**RNF150 – RING finger protein 150, Homo sapiens**

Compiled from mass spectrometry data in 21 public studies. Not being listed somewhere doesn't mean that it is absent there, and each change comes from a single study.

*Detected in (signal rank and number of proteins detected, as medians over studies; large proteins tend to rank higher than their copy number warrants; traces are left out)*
urinary bladder: #190 of 1600 (1 study)
chorionic villi: #300 of 1500 (1 study)
urine: #900 of 1700 (4 studies, 710 to 1400)
thoracic aorta: #4400 of 6800 (1 study)
SH-SY5Y cells: #5800 of 9400 (1 study)
iPSC-derived dopaminergic neurons: #5800 of 8800 (1 study)

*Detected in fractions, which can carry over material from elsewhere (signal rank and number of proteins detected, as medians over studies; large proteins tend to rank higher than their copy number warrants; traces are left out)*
SH-SY5Y cells, cell surface: #600 of 2300 (1 study)
NBL-S cells, plasma membrane: #890 of 4800 (1 study)
SH-SY5Y cells, plasma membrane: #1100 of 4600 (1 study)
neuroblastoma xenograft, plasma membrane: #1200 of 4300 (1 study)
SK-N-BE(2)-C cells, plasma membrane: #1500 of 4900 (1 study)

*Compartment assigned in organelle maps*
plasma membrane: iNeurons

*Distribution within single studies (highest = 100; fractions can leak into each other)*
fractions of neural stem cells: nucleus 100, whole 29, cytosol 24

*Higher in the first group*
human A375 melanoma cells; vemurafenib (24 h) vs untreated: 5x (n=3)
human HEK293T cells; chronic heat stress 39 °C for 1 day vs 37 °C, wild type: 2.5x (n=3)
human HEK293T cells; chronic heat stress 39 °C for 4 days vs 37 °C, wild type: 2.4x (n=3)
proliferative early-passage human IMR90 lung fibroblasts; DMAG-17 (3 days) vs untreated: 1.6x (n=3)
human iPSC-derived cells carrying doxycycline-inducible NGN2, cultured feeder-free; day 14 of neuronal induction vs undifferentiated iPSCs: quantified only in Day 14 neurons (n=3)
human KOLF2.1J iPSCs differentiated into neurons in culture; day 10 of neuronal differentiation vs undifferentiated iPSCs: 4.4x (n=5)
human KOLF2.1J iPSCs differentiated into neurons in culture; day 14 of neuronal differentiation vs undifferentiated iPSCs: 8.1x (n=5)
human KOLF2.1J iPSCs differentiated into neurons in culture; day 21 of neuronal differentiation vs undifferentiated iPSCs: 7.3x (n=5)
human KOLF2.1J iPSCs differentiated into neurons in culture; day 28 of neuronal differentiation vs undifferentiated iPSCs: 8.6x (n=5)

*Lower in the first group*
human HEK293 wild-type cells; hypoxia (1% O2, 1 week) vs normoxia (21% O2): quantified only in Normoxia (n=3)
human HFFF-TERT fibroblasts, cell-surface glycoprotein enrichment; vaccinia virus infection (18 h) vs mock: 1.8x (n=2)
in vitro differentiated human SGBS adipocytes; 10 µM TBBPS vs DMSO (8 days): 1.7x (n=4)
in vitro differentiated human SGBS adipocytes; 10 µM TCBPA vs DMSO (8 days): 2.5x (n=4)

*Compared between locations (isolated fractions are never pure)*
human neural stem cells; nucleus vs whole cell input: 3.4x higher (n=4)
human neural stem cells; nucleus vs cytosol: 4.1x higher (n=4)